**Hex-C (Phosphotransferase) in Drosophila melanogaster**

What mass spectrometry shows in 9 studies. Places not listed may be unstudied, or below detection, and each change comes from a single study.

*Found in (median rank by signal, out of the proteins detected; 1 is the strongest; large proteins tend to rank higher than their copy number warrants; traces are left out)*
whole body; rank 360 of 3100 (3 studies, 260 to 640)
head; rank 930 of 5300 (3 studies, 800 to 1000)
male accessory gland; rank 540 of 1500 (1 study)
larva; rank 1200 of 5100 (2 studies)
female reproductive tract; rank 1100 of 1700 (1 study)
prepupa; rank 2300 of 6900 (1 study)
testis; rank 2500 of 5700 (1 study)

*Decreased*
fat body of third instar Drosophila melanogaster larvae; POLγ exonuclease-deficient mtDNA mutator vs tamas wild-type control: 2.4× (n=4)
whole third instar Drosophila melanogaster larvae; POLγ exonuclease-deficient mtDNA mutator vs tamas wild-type control: 2× (n=4)